**PHG264 (Hemerythrin domain-containing protein), Cupriavidus necator**

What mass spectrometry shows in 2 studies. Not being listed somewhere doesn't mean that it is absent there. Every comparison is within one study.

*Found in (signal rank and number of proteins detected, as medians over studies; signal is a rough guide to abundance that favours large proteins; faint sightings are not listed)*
- cultured cells — rank 1100 of 3100 (2 studies, 650 to 1600)

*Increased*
- dilution rate 0.25 per h vs 0.05 per h, both fructose-limited — Cupriavidus necator H16 cells from substrate-limited chemostats — 6.3-fold (n=4)
- dilution rate 0.25 per h vs 0.05 per h, both formate-limited — Cupriavidus necator H16 cells from substrate-limited chemostats — 8-fold (n=4)

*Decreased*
- 5% CO2 vs 0.05% CO2 — Cupriavidus necator H16 strain 2071 autotrophic cultures — 4.2-fold (n=3)